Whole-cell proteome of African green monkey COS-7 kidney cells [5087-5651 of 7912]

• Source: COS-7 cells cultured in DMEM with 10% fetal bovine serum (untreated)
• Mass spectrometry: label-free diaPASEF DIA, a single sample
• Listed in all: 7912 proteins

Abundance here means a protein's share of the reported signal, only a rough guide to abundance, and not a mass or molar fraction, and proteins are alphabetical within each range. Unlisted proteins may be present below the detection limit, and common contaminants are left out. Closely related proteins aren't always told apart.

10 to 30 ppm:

| symbol | description |
| --- | --- |
| A0A0D9QV23 | tRNA N(3)-cytidine methyltransferase |
| A0A0D9QVG3 | Galectin |
| A0A0D9R0E4 | Septin-type G domain-containing protein |
| A0A0D9R151 | HTH psq-type domain-containing protein |
| A0A0D9R3T7 | HSR domain-containing protein |
| A0A0D9R9V9 | Inositol hexakisphosphate and diphosphoinositol-pentakisphosphate kinase |
| A0A0D9RAE6 | DED domain-containing protein |
| A0A0D9RAW2 | Nascent polypeptide-associated complex subunit alpha-like UBA domain-containing protein |
| A0A0D9RCD1 | Bis(5'-nucleosyl)-tetraphosphatase [asymmetrical] |
| A0A0D9REC3 | Ig-like domain-containing protein |
| A0A0D9RGF2 | Serine/threonine-protein phosphatase 4 regulatory subunit 2 |
| A0A0D9RJ65 | Histone deacetylase 3 |
| A0A0D9RKB3 | Kinesin family member 1C |
| A0A0D9RL65 | Ribosomal biogenesis factor |
| A0A0D9RLX0 | Uncharacterized protein |
| A0A0D9RNT2 | ZZ-type domain-containing protein |
| A0A0D9RNY8 | Adenosine deaminase |
| A0A0D9RPX3 | Snurportin-1 |
| A0A0D9RSA3 | Large ribosomal subunit protein bL32m |
| A0A0D9RSG2 | FGF1 intracellular binding protein |
| A0A0D9RT32 | MICOS complex subunit |
| A0A0D9RYB2 | Laminin subunit alpha 1 |
| A0A0D9RYQ3 | Protein FRG1 |
| A0A0D9S0A1 | S-adenosyl-L-methionine-dependent tRNA 4-demethylwyosine synthase TYW1 |
| A0A0D9S5Y6 | Golgi pH regulator A |
| A0A0D9S612 | C2H2-type domain-containing protein |
| A0A0D9S7H6 | E3 ubiquitin-protein ligase RNF220 |
| A0A0D9S8M2 | F-box protein 44 |
| A0A0D9S9E6 | Factor VIII intron 22 protein |
| A0A0D9SB90 | Ribosome assembly factor mrt4 |
| A0A0D9SCN8 | MIA SH3 domain ER export factor 2 |
| A0A0D9SD24 | Large ribosomal subunit protein uL15 |
| A0A0D9SDJ2 | Gem nuclear organelle associated protein 8 |
| A0A0D9SDX5 | WD repeat-containing protein 89 |
| AAMDC | Mth938 domain-containing protein |
| ABCA3 | ATP binding cassette subfamily A member 3 |
| ABCA7 | ATP binding cassette subfamily A member 7 |
| ABCC5 | ATP-binding cassette sub-family C member 5 |
| ABL2 | Tyrosine-protein kinase |
| ACAD8 | Isobutyryl-CoA dehydrogenase, mitochondrial |
| ACP2 | Lysosomal acid phosphatase |
| ACP6 | Lysophosphatidic acid phosphatase type 6 |
| ACVR1 | Serine/threonine-protein kinase receptor |
| ADCK1 | AarF domain-containing protein kinase 1 |
| ADNP2 | ADNP homeobox 2 |
| AGPAT3 | 1-acylglycerol-3-phosphate O-acyltransferase 3 |
| AGPAT5 | 1-acylglycerol-3-phosphate O-acyltransferase 5 |
| AHCYL2 | Adenosylhomocysteinase like 2 |
| AIFM2 | Ferroptosis suppressor protein 1 |
| AKAP1 | A-kinase anchor protein 1, mitochondrial |
| AKAP17A | A-kinase anchoring protein 17A |
| AKT2 | non-specific serine/threonine protein kinase |
| AKTIP | AKT-interacting protein |
| ALG3 | Dol-P-Man:Man(5)GlcNAc(2)-PP-Dol alpha-1,3-mannosyltransferase |
| ALKBH2 | DNA oxidative demethylase ALKBH2 |
| ALKBH6 | Alpha-ketoglutarate-dependent dioxygenase alkB homolog 6 |
| AMDHD2 | N-acetylglucosamine-6-phosphate deacetylase |
| ANKH | ANKH inorganic pyrophosphate transport regulator |
| APAF1 | Apoptotic protease-activating factor 1 |
| APBA3 | Amyloid-beta A4 precursor protein-binding family A member 3 |
| APBB1 | Amyloid beta precursor protein binding family B member 1 |
| APOE | Apolipoprotein E |
| ARAF | non-specific serine/threonine protein kinase |
| ARHGAP5 | Rho GTPase-activating protein 5 |
| ARHGEF28 | Rho guanine nucleotide exchange factor 28 |
| ARID4B | AT-rich interactive domain-containing protein 4B |
| ARL2BP | ADP-ribosylation factor-like protein 2-binding protein |
| ARSA | Arylsulfatase A |
| ARVCF | ARVCF delta catenin family member |
| ASCC1 | Activating signal cointegrator 1 complex subunit 1 |
| ATAD5 | ATPase family AAA domain-containing protein 5 |
| ATAT1 | Alpha-tubulin N-acetyltransferase 1 |
| ATG13 | Autophagy-related protein 13 |
| ATG2B | Autophagy related 2B |
| ATG4C | Cysteine protease |
| ATG5 | Autophagy protein 5 |
| ATRN | Attractin |
| B4GALNT1 | Beta-1,4 N-acetylgalactosaminyltransferase |
| BACE2 | Beta-secretase 2 |
| BCL2 | Apoptosis regulator Bcl-2 |
| BCL7B | BAF chromatin remodeling complex subunit BCL7B |
| BLOC1S5 | Biogenesis of lysosome-related organelles complex 1 subunit 5 |
| BLTP2 | Bridge-like lipid transfer protein family member 2 |
| BLTP3B | Bridge-like lipid transfer protein family member 3B |
| BRD7 | Bromodomain containing 7 |
| BRD8 | Bromodomain-containing protein 8 |
| BRF1 | Transcription factor IIIB 90 kDa subunit |
| BRI3 | Membrane protein BRI3 |
| BRMS1L | BRMS1 like transcriptional repressor |
| BRPF1 | Bromodomain and PHD finger containing 1 |
| BRPF3 | Bromodomain and PHD finger containing 3 |
| BTG3 | BTG anti-proliferation factor 3 |
| BUB1 | Mitotic checkpoint serine/threonine-protein kinase BUB1 |
| BUB1B | Mitotic checkpoint serine/threonine-protein kinase BUB1 beta |
| C12orf57 | Protein C10 |
| C17orf49 | BPTF-associated chromatin complex component 1 |
| C1orf50 | Chromosome 1 open reading frame 50 |
| C2CD5 | C2 domain-containing protein 5 |
| C2orf69 | Chromosome 2 open reading frame 69 |
| C5orf22 | Chromosome 5 open reading frame 22 |
| CACUL1 | CDK2-associated and cullin domain-containing protein 1 |
| CADM1 | Cell adhesion molecule 1 |
| CALCOCO2 | Calcium-binding and coiled-coil domain-containing protein 2 |
| CAMK1D | calcium/calmodulin-dependent protein kinase |
| CASKIN2 | Caskin-2 |
| CBX6 | Chromobox 6 |
| CCDC127 | Coiled-coil domain containing 127 |
| CCNYL1 | Cyclin Y like 1 |
| CDC20 | Cell division cycle protein 20 homolog |
| CDC26 | Anaphase-promoting complex subunit CDC26 |
| CDC42EP3 | CDC42 effector protein 3 |
| CDCA3 | Cell division cycle associated 3 |
| CDK12 | Cyclin-dependent kinase 12 |
| CDK5RAP1 | Mitochondrial tRNA methylthiotransferase CDK5RAP1 |
| CENPL | Centromere protein L |
| CENPM | Centromere protein M |
| CENPP | Centromere protein P |
| CEP192 | Centrosomal protein 192 |
| CEP41 | Centrosomal protein of 41 kDa |
| CEP78 | Centrosomal protein of 78 kDa |
| CERT1 | Ceramide transfer protein |
| CHAC2 | Gamma-glutamylcyclotransferase |
| CHKB | Ethanolamine kinase |
| CHMP4A | Charged multivesicular body protein 4A |
| CHMP4C | Charged multivesicular body protein 4C |
| CHPF2 | Hexosyltransferase |
| CHST14 | Carbohydrate sulfotransferase |
| CHTF8 | Chromosome transmission fidelity factor 8 |
| CLK1 | dual-specificity kinase |
| CLK3 | dual-specificity kinase |
| CLK4 | dual-specificity kinase |
| CMC4 | Cx9C motif-containing protein 4 |
| CNNM3 | Metal transporter |
| COG1 | Conserved oligomeric Golgi complex subunit 1 |
| COG8 | Conserved oligomeric Golgi complex subunit 8 |
| COL6A2 | Collagen alpha-2(VI) chain |
| COMMD8 | COMM domain containing 8 |
| COPS7B | COP9 signalosome subunit 7B |
| CORO2A | Coronin |
| CPNE8 | Copine-8 |
| CPVL | Carboxypeptidase |
| CRELD1 | protein disulfide-isomerase |
| CRELD2 | protein disulfide-isomerase |
| CRYZL1 | Crystallin zeta like 1 |
| CTDSP1 | protein-serine/threonine phosphatase |
| CUTC | Copper homeostasis protein cutC homolog |
| CYBC1 | Essential for reactive oxygen species protein |
| DAB2 | DAB adaptor protein 2 |
| DAB2IP | DAB2 interacting protein |
| DCP2 | m7GpppN-mRNA hydrolase |
| DCTN5 | Dynactin subunit 5 |
| DDX55 | ATP-dependent RNA helicase |
| DECR2 | Peroxisomal 2,4-dienoyl-CoA reductase [(3E)-enoyl-CoA-producing] |
| DGCR8 | Microprocessor complex subunit DGCR8 |
| DHPS | Deoxyhypusine synthase |
| DHRSX | Polyprenol dehydrogenase |
| DHX32 | Putative pre-mRNA-splicing factor ATP-dependent RNA helicase DHX32 |
| DICER1 | Endoribonuclease Dicer |
| DIPK2A | Divergent protein kinase domain 2A |
| DLGAP4 | DLG associated protein 4 |
| DNAJC16 | DnaJ homolog subfamily C member 16 |
| DNAJC30 | DnaJ homolog subfamily C member 30, mitochondrial |
| DNAJC5 | DnaJ homolog subfamily C member 5 |
| DNAJC6 | Auxilin |
| DNMT3A | DNA (cytosine-5)-methyltransferase 3A |
| DOCK10 | Dedicator of cytokinesis 10 |
| DPH3 | Diphthamide biosynthesis protein 3 |
| DPH5 | diphthine methyl ester synthase |
| DTWD2 | tRNA-uridine aminocarboxypropyltransferase |
| DUSP12 | Dual specificity protein phosphatase 12 |
| DUSP23 | Dual specificity protein phosphatase 23 |
| DYM | Dymeclin |
| DYNC2I2 | Cytoplasmic dynein 2 intermediate chain 2 |
| E2F4 | E2F transcription factor 4 |
| EDEM3 | alpha-1,2-Mannosidase |
| EFHD1 | EF-hand domain family member D1 |
| EHBP1 | EH domain binding protein 1 |
| EHBP1L1 | EH domain binding protein 1 like 1 |
| EIF1AD | Probable RNA-binding protein EIF1AD |
| EIF2AK4 | eIF-2-alpha kinase GCN2 |
| EIF4ENIF1 | Eukaryotic translation initiation factor 4E nuclear import factor 1 |
| ELMOD2 | ELMO domain containing 2 |
| ENO2 | phosphopyruvate hydratase |
| ENTPD4 | nucleoside-triphosphate phosphatase |
| EPB41L3 | Erythrocyte membrane protein band 4.1 like 3 |
| EPN2 | Epsin 2 |
| ESCO2 | Establishment of sister chromatid cohesion N-acetyltransferase 2 |
| EXOC6B | Exocyst complex component |
| EXT1 | Exostosin-1 |
| F9 | Coagulation factor IX |
| FAM169A | Family with sequence similarity 169 member A |
| FAM193A | Family with sequence similarity 193 member A |
| FAM3A | FAM3 metabolism regulating signaling molecule A |
| FAM76B | Protein FAM76B |
| FANCM | RNA helicase |
| FARP2 | FERM, ARHGEF and pleckstrin domain-containing protein 2 |
| FBLIM1 | Filamin-binding LIM protein 1 |
| FBXL8 | F-box/LRR-repeat protein 8 |
| FBXO38 | F-box protein 38 |
| FCGRT | IgG receptor FcRn large subunit p51 |
| FGFR1 | Fibroblast growth factor receptor |
| FHIP2A | FHF complex subunit HOOK interacting protein 2A |
| FHOD3 | Formin homology 2 domain containing 3 |
| FIZ1 | Flt3-interacting zinc finger protein 1 |
| FNBP1L | Formin-binding protein 1-like |
| FOLR1 | Folate receptor alpha |
| FOSL1 | FOS like 1, AP-1 transcription factor subunit |
| FOXJ2 | Forkhead box J2 |
| FTCDNL1 | Formiminotransferase cyclodeaminase N-terminal like |
| FZD2 | Frizzled-2 |
| FZD6 | Frizzled-6 |
| GCFC2 | GC-rich sequence DNA-binding factor 2 |
| GDAP2 | Ganglioside-induced differentiation-associated protein 2 |
| GGA2 | Golgi associated, gamma adaptin ear containing, ARF binding protein 2 |
| GGCT | Gamma-glutamylcyclotransferase |
| GLMP | Glycosylated lysosomal membrane protein |
| GMEB1 | Glucocorticoid modulatory element binding protein 1 |
| GNG7 | Guanine nucleotide-binding protein subunit gamma |
| GNPDA2 | Glucosamine-6-phosphate isomerase |
| GOLGA5 | Golgin subfamily A member 5 |
| GOSR2 | Golgi SNAP receptor complex member 2 |
| GRAMD1A | GRAM domain containing 1A |
| GTF2H1 | General transcription factor IIH subunit 1 |
| GTF2IRD1 | GTF2I repeat domain containing 1 |
| HASPIN | Serine/threonine-protein kinase haspin |
| HAUS2 | HAUS augmin like complex subunit 2 |
| HDHD5 | Haloacid dehalogenase-like hydrolase domain-containing 5 |
| HELZ | Probable helicase with zinc finger domain |
| HERC1 | HECT-type E3 ubiquitin transferase |
| HID1 | HID1 domain containing |
| HIRA | Protein HIRA |
| HJURP | Holliday junction recognition protein |
| HMGCR | 3-hydroxy-3-methylglutaryl coenzyme A reductase |
| HOMEZ | Homeobox and leucine zipper protein Homez |
| HOOK1 | Hook microtubule tethering protein 1 |
| HOXA5 | Homeobox protein Hox-A5 |
| HPS3 | Hermansky-Pudlak syndrome 3 protein homolog |
| HPSE | Heparanase |
| HSDL1 | Inactive hydroxysteroid dehydrogenase-like protein 1 |
| IBTK | Inhibitor of Bruton tyrosine kinase |
| IFT22 | Intraflagellar transport protein 22 homolog |
| IGFBP7 | Insulin-like growth factor-binding protein 7 |
| IGSF3 | Immunoglobulin superfamily member 3 |
| IKBKG | NF-kappa-B essential modulator |
| IL1RAP | Interleukin-1 receptor accessory protein |
| INHBA | Inhibin beta A chain |
| INPP1 | Inositol polyphosphate 1-phosphatase |
| INPP5B | Type II inositol 1,4,5-trisphosphate 5-phosphatase |
| INTS14 | Integrator complex subunit 14 |
| IPO13 | Importin-13 |
| JADE1 | Protein Jade-1 |
| JAM2 | Junctional adhesion molecule B |
| KAT14 | Cysteine-rich protein 2-binding protein |
| KAT2A | Histone acetyltransferase |
| KAT6A | Histone acetyltransferase |
| KCTD1 | Potassium channel tetramerization domain containing 1 |
| KCTD5 | Potassium channel tetramerization domain containing 5 |
| KDELR1 | ER lumen protein-retaining receptor |
| KDELR2 | ER lumen protein-retaining receptor |
| KDM1B | [histone-H3]-N(6),N(6)-dimethyl-L-lysine(4) FAD-dependent demethylase |
| KDM6A | [histone H3]-trimethyl-L-lysine(27) demethylase |
| KIAA1143 | KIAA1143 |
| KIF21A | Kinesin-like protein KIF21A |
| KLC4 | Kinesin light chain |
| KLF10 | KLF transcription factor 10 |
| KLF16 | KLF transcription factor 16 |
| KLHDC4 | Kelch domain containing 4 |
| KNL1 | Kinetochore scaffold 1 |
| L3MBTL3 | L3MBTL histone methyl-lysine binding protein 3 |
| LAMA4 | Laminin subunit alpha-4 |
| LARP6 | La ribonucleoprotein 6, translational regulator |
| LCOR | Ligand dependent nuclear receptor corepressor |
| LENG8 | Leukocyte receptor cluster member 8 |
| LIG4 | DNA ligase |
| LLPH | Protein LLP homolog |
| LOXL2 | Lysyl oxidase homolog |
| LPCAT2 | Lysophosphatidylcholine acyltransferase 2 |
| LYPLAL1 | Lysophospholipase-like protein 1 |
| LYRM7 | Complex III assembly factor LYRM7 |
| LYSMD1 | LysM and putative peptidoglycan-binding domain-containing protein 1 |
| MAD2L2 | Mitotic spindle assembly checkpoint protein MAD2B |
| MAN1B1 | alpha-1,2-Mannosidase |
| MAN2C1 | Alpha-mannosidase 2C1 |
| MANEA | Glycoprotein endo-alpha-1,2-mannosidase |
| MAPK9 | Stress-activated protein kinase JNK |
| MAPT | Microtubule-associated protein |
| MARK1 | Serine/threonine-protein kinase MARK1 |
| MBNL2 | Muscleblind like splicing regulator 2 |
| MCM10 | Protein MCM10 homolog |
| MCUB | Calcium uniporter regulatory subunit MCUb |
| MED13 | Mediator of RNA polymerase II transcription subunit 13 |
| MED13L | Mediator of RNA polymerase II transcription subunit 13 |
| MED20 | Mediator of RNA polymerase II transcription subunit 20 |
| MED24 | Mediator of RNA polymerase II transcription subunit 24 |
| MED27 | Mediator of RNA polymerase II transcription subunit 27 |
| MED6 | Mediator of RNA polymerase II transcription subunit 6 |
| MELK | Maternal embryonic leucine zipper kinase |
| METTL17 | Ribosome assembly protein METTL17, mitochondrial |
| METTL8 | tRNA N(3)-cytidine methyltransferase |
| MFN1 | Mitofusin 1 |
| MICALL2 | MICAL like 2 |
| MICOS13 | MICOS complex subunit MIC13 |
| MIER1 | Mesoderm induction early response protein 1 |
| MMAB | Corrinoid adenosyltransferase MMAB |
| MORC4 | MORC family CW-type zinc finger 4 |
| MOXD1 | DBH-like monooxygenase protein 1 |
| MRAS | Muscle RAS oncogene homolog |
| MRM1 | rRNA methyltransferase 1, mitochondrial |
| MRPL51 | Large ribosomal subunit protein mL51 |
| MRPS10 | Small ribosomal subunit protein uS10m |
| MSLN | Mesothelin |
| MTCL2 | Microtubule crosslinking factor 2 |
| MTFR1L | Mitochondrial fission regulator |
| MTIF3 | Translation initiation factor IF-3, mitochondrial |
| MYO5B | Unconventional myosin-Vb |
| NABP2 | Nucleic acid binding protein 2 |
| NACC2 | NACC family member 2 |
| NADK | NAD kinase |
| NAF1 | H/ACA ribonucleoprotein complex non-core subunit NAF1 |
| NAGPA | N-acetylglucosamine-1-phosphodiester alpha-N-acetylglucosaminidase |
| NAT14 | Probable N-acetyltransferase 14 |
| NCOA6 | Nuclear receptor coactivator 6 |
| NDOR1 | NADPH-dependent diflavin oxidoreductase 1 |
| NDRG1 | N-myc downstream regulated 1 |
| NDST1 | Bifunctional heparan sulfate N-deacetylase/N-sulfotransferase 1 |
| NDUFB1 | NADH dehydrogenase [ubiquinone] 1 beta subcomplex subunit 1 |
| NEIL2 | Endonuclease 8-like 2 |
| NEK1 | non-specific serine/threonine protein kinase |
| NEK6 | NEK6-subfamily protein kinase |
| NFKB1 | Nuclear factor NF-kappa-B p105 subunit |
| NHERF2 | Na(+)/H(+) exchange regulatory cofactor NHE-RF |
| NISCH | Nischarin |
| NKAP | NFKB activating protein |
| NMNAT1 | Nicotinamide-nucleotide adenylyltransferase |
| NMRAL1 | NmrA-like family domain-containing protein 1 |
| NOTCH1 | Neurogenic locus notch homolog protein 1 |
| NPHP3 | Nephrocystin-3 |
| NRBF2 | Nuclear receptor binding factor 2 |
| NSMCE2 | E3 SUMO-protein ligase NSE2 |
| NT5C3B | 5'-nucleotidase |
| NT5DC1 | 5'-nucleotidase domain-containing protein 1 |
| OGFOD3 | 2-oxoglutarate and iron-dependent oxygenase domain-containing protein 3 |
| OXNAD1 | Oxidoreductase NAD binding domain containing 1 |
| PALM2AKAP2 | PALM2 and AKAP2 fusion |
| PANK4 | 4'-phosphopantetheine phosphatase |
| PARP12 | Protein mono-ADP-ribosyltransferase PARP12 |
| PARVB | Parvin beta |
| PAXBP1 | PAX3 and PAX7 binding protein 1 |
| PAXX | PAXX non-homologous end joining factor |
| PCGF6 | Polycomb group RING finger protein 6 |
| PCID2 | PCI domain-containing protein 2 |
| PDCD2L | Programmed cell death 2 like |
| PDCD4 | Programmed cell death protein 4 |
| PEX3 | Peroxisomal biogenesis factor 3 |
| PEX5 | Peroxisomal targeting signal 1 receptor |
| PGS1 | CDP-diacylglycerol--glycerol-3-phosphate 3-phosphatidyltransferase |
| PHACTR4 | Phosphatase and actin regulator 4 |
| PHF1 | PHD finger protein 1 |
| PHKA2 | Phosphorylase b kinase regulatory subunit |
| PHKB | Phosphorylase b kinase regulatory subunit |
| PIAS2 | Protein inhibitor of activated STAT 2 |
| PIK3R2 | Phosphoinositide-3-kinase regulatory subunit 2 |
| PINX1 | PIN2 (TERF1) interacting telomerase inhibitor 1 |
| PLA2G4B | Phospholipase A2 |
| PLD2 | Phospholipase |
| PLEKHA2 | Pleckstrin homology domain containing A2 |
| PLEKHA5 | Pleckstrin homology domain containing A5 |
| PLEKHA6 | Pleckstrin homology domain containing A6 |
| PLEKHG4 | Pleckstrin homology and RhoGEF domain containing G4 |
| PLGRKT | Plasminogen receptor with a C-terminal lysine |
| PLPP3 | Phospholipid phosphatase 3 |
| PMEL | Premelanosome protein |
| PMS1 | PMS1 homolog 1, mismatch repair system component |
| PMS2 | Mismatch repair endonuclease PMS2 |
| PNISR | PNN interacting serine and arginine rich protein |
| PNKD | Probable thioesterase PNKD |
| POGLUT1 | Protein O-glucosyltransferase 1 |
| POLE2 | DNA polymerase epsilon subunit |
| POLR2J | RNA polymerase II subunit J |
| POLR3D | RNA polymerase III subunit D |
| POP4 | Ribonuclease P protein subunit p29 |
| POU3F3 | POU domain protein |
| PPP2R5C | Serine/threonine-protein phosphatase 2A 56 kDa regulatory subunit |
| PRCC | Proline rich mitotic checkpoint control factor |
| PRKD1 | Serine/threonine-protein kinase |
| PSMB8 | Proteasome subunit beta |
| PTAR1 | Protein prenyltransferase alpha subunit repeat containing 1 |
| PTPN9 | Tyrosine-protein phosphatase non-receptor type 9 |
| PTPRG | Receptor-type tyrosine-protein phosphatase gamma |
| PTPRJ | Receptor-type tyrosine-protein phosphatase eta |
| PTPRS | Receptor-type tyrosine-protein phosphatase S |
| PUS3 | tRNA pseudouridine(38/39) synthase |
| PUS7L | Pseudouridylate synthase PUS7L |
| R3HCC1 | R3H domain and coiled-coil containing 1 |
| R3HCC1L | R3H domain and coiled-coil containing 1 like |
| RAB12 | Ras-related protein Rab-12 |
| RAB20 | Ras-related protein Rab-20 |
| RAB3B | Ras-related protein Rab-3 |
| RAB3IP | RAB3A interacting protein |
| RAB43 | Ras-related protein Rab-43 |
| RAB4B | Ras-related protein Rab-4 |
| RABAC1 | PRA1 family protein |
| RAD51 | DNA repair protein RAD51 homolog |
| RAD51D | DNA repair protein |
| RAD54L2 | Helicase ARIP4 |
| RAI1 | Retinoic acid induced 1 |
| RANGRF | Ran guanine nucleotide release factor |
| RAPGEF6 | Rap guanine nucleotide exchange factor 6 |
| RAVER2 | Ribonucleoprotein PTB-binding 1 |
| RB1CC1 | RB1-inducible coiled-coil protein 1 |
| RBM45 | RNA-binding protein 45 |
| RFTN1 | Raftlin, lipid raft linker 1 |
| RGN | Regucalcin |
| RHPN2 | Rhophilin-2 |
| RIC8B | Synembryn |
| RIPOR1 | Rho family-interacting cell polarization regulator 1 |
| RND3 | Rho-related GTP-binding protein RhoE |
| RNF167 | E3 ubiquitin-protein ligase RNF167 |
| RNGTT | mRNA-capping enzyme |
| RPUSD4 | Pseudouridylate synthase RPUSD4, mitochondrial |
| RRN3 | RRN3 homolog, RNA polymerase I transcription factor |
| SAMD4B | Sterile alpha motif domain containing 4B |
| SAP30 | Sin3A associated protein 30 |
| SAT2 | Spermidine/spermine N1-acetyltransferase family member 2 |
| SCAP | Sterol regulatory element-binding protein cleavage-activating protein |
| SEC11C | Signal peptidase complex catalytic subunit SEC11 |
| SECISBP2L | SECIS binding protein 2 like |
| SEMA4C | Semaphorin-4C |
| SERPINE2 | Glia-derived nexin |
| SERPINI1 | Serpin family I member 1 |
| SETX | Probable helicase senataxin |
| SGF29 | SAGA-associated factor 29 |
| SGMS2 | Sphingomyelin synthase 2 |
| SH3BP1 | SH3 domain binding protein 1 |
| SHPRH | E3 ubiquitin-protein ligase SHPRH |
| SHTN1 | Shootin-1 |
| SIL1 | Nucleotide exchange factor SIL1 |
| SIRT5 | NAD-dependent protein deacylase sirtuin-5, mitochondrial |
| SLC16A7 | Monocarboxylate transporter 2 |
| SLC25A17 | Solute carrier family 25 member 17 |
| SLC27A2 | Long-chain-fatty-acid--CoA ligase |
| SLC30A6 | Zinc transporter 6 |
| SLC35B3 | Adenosine 3'-phospho 5'-phosphosulfate transporter 2 |
| SLC38A7 | Sodium-coupled neutral amino acid transporter 7 |
| SLC39A6 | Zinc transporter ZIP6 |
| SLC7A6OS | Probable RNA polymerase II nuclear localization protein SLC7A6OS |
| SLC9A1 | Sodium/hydrogen exchanger |
| SLCO4A1 | Solute carrier organic anion transporter family member |
| SMG7 | Nonsense-mediated mRNA decay factor |
| SNRNP27 | U4/U6.U5 small nuclear ribonucleoprotein 27 kDa protein |
| SNX30 | Sorting nexin-30 |
| SOS1 | SOS Ras/Rac guanine nucleotide exchange factor 1 |
| SP100 | SP100 nuclear antigen |
| SPAG5 | Sperm associated antigen 5 |
| SPIRE1 | Protein spire homolog 1 |
| SRGAP1 | SLIT-ROBO Rho GTPase-activating protein 1 |
| SRR | Serine racemase |
| SSBP2 | Single stranded DNA binding protein 2 |
| STAT2 | Signal transducer and activator of transcription |
| STAT5B | Signal transducer and activator of transcription |
| STIM2 | Stromal interaction molecule 2 |
| STK39 | non-specific serine/threonine protein kinase |
| STX10 | Syntaxin 10 |
| STXBP4 | Syntaxin binding protein 4 |
| SUOX | Sulfite oxidase, mitochondrial |
| SYDE1 | Rho GTPase-activating protein SYDE1 |
| SYF2 | Pre-mRNA-splicing factor SYF2 |
| SYNRG | Synergin gamma |
| SYTL2 | Synaptotagmin-like protein 2 |
| SYVN1 | E3 ubiquitin-protein ligase synoviolin |
| TAB2 | TGF-beta-activated kinase 1 and MAP3K7-binding protein 2 |
| TADA2B | Transcriptional adapter |
| TAF3 | Transcription initiation factor TFIID subunit 3 |
| TAF5 | Transcription initiation factor TFIID subunit 5 |
| TAF6 | Transcription initiation factor TFIID subunit 6 |
| TANGO6 | Transport and golgi organization 6 homolog |
| TAOK2 | Serine/threonine-protein kinase TAO2 |
| TBC1D2 | TBC1 domain family member 2A |
| TBC1D7 | TBC1 domain family member 7 |
| TBCK | TBC domain-containing protein kinase-like protein |
| TENM3 | Teneurin-3 |
| TIMMDC1 | Complex I assembly factor TIMMDC1, mitochondrial |
| TIMP2 | Metalloproteinase inhibitor 2 |
| TKFC | Triokinase/FMN cyclase |
| TLE1 | TLE family member 1, transcriptional corepressor |
| TLK1 | non-specific serine/threonine protein kinase |
| TMEM192 | Transmembrane protein 192 |
| TMEM199 | Transmembrane protein 199 |
| TMEM209 | Transmembrane protein 209 |
| TMEM63A | Transmembrane protein 63A |
| TNC | Tenascin |
| TNFRSF10B | TNF receptor superfamily member 10b |
| TNRC6A | Trinucleotide repeat containing adaptor 6A |
| TRABD | TraB domain containing |
| TRADD | Tumor necrosis factor receptor type 1-associated DEATH domain protein |
| TRAF2 | TNF receptor-associated factor |
| TRAPPC13 | Trafficking protein particle complex subunit 13 |
| TRAPPC9 | Trafficking protein particle complex subunit 9 |
| TRIM27 | Zinc finger protein RFP |
| TRIM3 | Tripartite motif-containing protein 3 |
| TRIM59 | Tripartite motif-containing protein 5 |
| TRPV4 | Transient receptor potential cation channel subfamily V member 4 |
| TSC22D1 | TSC22 domain family protein 1 |
| TSEN54 | tRNA splicing endonuclease subunit 54 |
| TSPAN9 | Tetraspanin |
| TSPYL1 | TSPY like 1 |
| TTC27 | Tetratricopeptide repeat protein 27 |
| TTC7A | Tetratricopeptide repeat protein 7A |
| TUBGCP6 | Gamma-tubulin complex component 6 |
| TUSC2 | Tumor suppressor 2, mitochondrial calcium regulator |
| TUT4 | RNA uridylyltransferase |
| TWSG1 | Twisted gastrulation BMP signaling modulator 1 |
| TXLNG | Taxilin gamma |
| TYW5 | tRNA wybutosine-synthesizing protein 5 |
| UBAC1 | Ubiquitin-associated domain-containing protein 1 |
| UBE2J2 | Ubiquitin-conjugating enzyme E2 J2 |
| UBE2T | Ubiquitin-conjugating enzyme E2 T |
| UBE4A | Ubiquitin conjugation factor E4 |
| UBR2 | E3 ubiquitin-protein ligase |
| UNC93B1 | Protein unc-93 homolog B1 |
| URI1 | Protein NNX3 |
| USF1 | Upstream stimulatory factor 1 |
| USP22 | Ubiquitin carboxyl-terminal hydrolase |
| USP28 | Ubiquitin carboxyl-terminal hydrolase 28 |
| USP40 | Ubiquitin carboxyl-terminal hydrolase 40 |
| USP6NL | USP6 N-terminal-like protein |
| UVRAG | UV radiation resistance associated |
| VARS2 | Valine--tRNA ligase, mitochondrial |
| VPS13B | Vacuolar protein sorting 13 homolog B |
| VPS28 | Vacuolar protein sorting-associated protein 28 homolog |
| VPS8 | Vacuolar protein sorting-associated protein 8 homolog |
| WAC | WW domain-containing adapter protein with coiled-coil |
| WBP4 | WW domain-binding protein 4 |
| WDR59 | GATOR2 complex protein WDR59 |
| WDR62 | WD repeat domain 62 |
| WDR73 | Integrator complex assembly factor WDR73 |
| WIPF1 | WAS/WASL-interacting protein family member 1 |
| YEATS4 | YEATS domain-containing protein 4 |
| YIPF3 | Protein YIPF3 |
| ZBTB10 | Zinc finger and BTB domain containing 10 |
| ZBTB11 | Zinc finger and BTB domain-containing protein 11 |
| ZBTB21 | Zinc finger and BTB domain containing 21 |
| ZDHHC17 | Palmitoyltransferase |
| ZFAND1 | AN1-type zinc finger protein 1 |
| ZFP36L1 | mRNA decay activator protein ZFP36 |
| ZFYVE1 | Zinc finger FYVE domain-containing protein 1 |
| ZGPAT | Zinc finger CCCH-type with G patch domain-containing protein |
| ZMYM1 | Zinc finger MYM-type containing 1 |
| ZNF217 | Zinc finger protein 217 |
| ZNF22 | Zinc finger protein 22 |
| ZNF318 | Zinc finger protein 318 |
| ZNF346 | Zinc finger protein 346 |
| ZNF347 | Zinc finger protein 347 |
| ZNF384 | Zinc finger protein 384 |
| ZNF385A | Zinc finger protein 385A |
| ZNF444 | Zinc finger protein 444 |
| ZNF530 | Zinc finger protein 530 |
| ZNF581 | Zinc finger protein 581 |
| ZNF592 | Zinc finger protein 592 |
| ZNF614 | Zinc finger protein 614 |
| ZNF618 | Zinc finger protein 618 |
| ZNF800 | Zinc finger protein 800 |
| ZNF850 | Zinc finger protein 850 |
| ZSCAN29 | Zinc finger and SCAN domain containing 29 |
| ZYG11B | Zyg-11 family member B, cell cycle regulator |